NOP15 Ribosome biogenesis protein 15 in Saccharomyces cerevisiae

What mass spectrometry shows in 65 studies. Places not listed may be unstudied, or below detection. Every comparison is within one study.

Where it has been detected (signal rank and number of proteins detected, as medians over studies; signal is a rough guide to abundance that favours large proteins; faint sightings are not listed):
- cultured cells | no. 1300 of 3400 (57 studies, middle half 940 to 1700)

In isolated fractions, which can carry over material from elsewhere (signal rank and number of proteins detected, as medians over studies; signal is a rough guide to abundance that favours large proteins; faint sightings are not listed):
- cultured cells, 78,000 g pellet | no. 230 of 2800 (1 study)
- cultured cells, 24,000 g pellet | no. 300 of 3400 (1 study)
- cultured cells, 12,000 g pellet | no. 420 of 3600 (1 study)
- cultured cells, 6,000 g pellet | no. 580 of 4000 (1 study)
- cultured cells, nucleus | no. 550 of 3300 (1 study)
- cultured cells, chromatin | no. 720 of 4300 (2 studies, 410 to 1000)
- cultured cells, 1,000 g pellet | no. 720 of 3900 (1 study)
- cultured cells, cytosol | no. 680 of 2600 (1 study)
- cultured cells, 3,000 g pellet | no. 1000 of 3900 (1 study)

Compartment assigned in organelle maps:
- nucleus | yeast cells

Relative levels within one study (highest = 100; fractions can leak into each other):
- fractions of cultured cells: ER membranes, Rtn1 immunoisolation 100, crude membranes 38, whole 17, carbonate-washed membranes 6
- fractions of cultured cells: 78,000 g pellet 100, 24,000 g pellet 76, 12,000 g pellet 46, 6,000 g pellet 45, down to 3,000 g pellet 25

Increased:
- Saccharomyces cerevisiae cells; 2 h recovery vs YPE growth, wild type: 1.9x (n=3)
- Saccharomyces cerevisiae W303-derived yeast cells; atg13 pho81 double deletion vs wild type, both under phosphate starvation: quantified only in double KO P-starved (n=3)

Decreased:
- wild-type Saccharomyces cerevisiae cells grown in SCD medium; tunicamycin (4 h) vs untreated: 5.7x (n=4)
- wild-type Saccharomyces cerevisiae cells grown in SCD medium; rpn4 deletion vs wild type, both untreated: 1.6x (n=4)
- Saccharomyces cerevisiae chemostat cultures at dilution rate 0.2 per hour; nitrogen limitation (C/N 30) vs carbon limitation: 1.5x (n=2)
- Saccharomyces cerevisiae chemostat cultures at dilution rate 0.2 per hour; nitrogen limitation (C/N 50) vs carbon limitation: 1.6x (n=2)
- chromatin fraction of alpha-factor G1-arrested Saccharomyces cerevisiae cells; Zeocin vs untreated, in wild-type cells: 1.5x (n=3)
- Saccharomyces cerevisiae cells; 42 °C for 60 min vs 25 °C, Hsf1-depleted Msn2/4-deleted cells: 2.8x (n=3)
- Saccharomyces cerevisiae cells; 37 °C for 60 min vs 25 °C, Hsf1-depleted Msn2/4-deleted cells: 2x (n=3)
- Saccharomyces cerevisiae cells; UPF3 deletion vs wild type: 1.7x (n=4)
- clarified lysate of Saccharomyces cerevisiae BY4742 cells from log-phase culture; desiccated and rehydrated soluble fraction vs total lysate: 1.6x (n=3)
- whole-cell homogenate of Saccharomyces cerevisiae (strain SSY122) cells grown in SCD medium; 8 mM DTT (2 h) vs untreated: 1.8x (n=3)
- whole-cell homogenate of Saccharomyces cerevisiae (strain SSY122) cells grown in SCD medium; 2 ug/ml tunicamycin (3 h) vs untreated: 1.9x (n=3)
- Saccharomyces cerevisiae cells; ethanol vs glucose as carbon source, wild type: 2.1x (n=4)

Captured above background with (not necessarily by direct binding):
- anti-GFP pull-downs from Saccharomyces cerevisiae cells expressing GFP or GFP-Sgt1; GFP-Sgt1 pull-down vs GFP alone, at 30 °C: 2.5x (n=4)
- anti-GFP pull-downs from Saccharomyces cerevisiae cells expressing GFP or GFP-Sgt1; GFP-Sgt1 pull-down vs GFP alone, after heat shock at 42 °C for 30 min: 2.4x (n=4)
- anti-GFP pull-downs from rapamycin-treated Saccharomyces cerevisiae cells; eGFP-Atg8 pull-down (wild-type Ede1) vs untagged control: 2.6x (n=4)
- anti-GFP pull-downs from rapamycin-treated Saccharomyces cerevisiae cells; eGFP-Atg8 pull-down (Ede1 AIM mutant) vs untagged control: 2.4x (n=4)

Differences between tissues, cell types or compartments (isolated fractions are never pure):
- high-speed sedimentation fractions of cross-linked lysate of Saccharomyces cerevisiae cells expressing Myc-tagged Tpk3; pellet vs supernatant fraction, unstressed: 3.4x higher (n=3)
- Saccharomyces cerevisiae cells expressing Elo3 bait grown in SCD complete medium; Elo3-isolated ER membranes vs whole cell lysate: 4.1x lower (n=3)
- Saccharomyces cerevisiae cells expressing Rtn1 bait grown in SCD complete medium; Rtn1-isolated ER membranes vs whole cell lysate: 4.2x lower (n=3)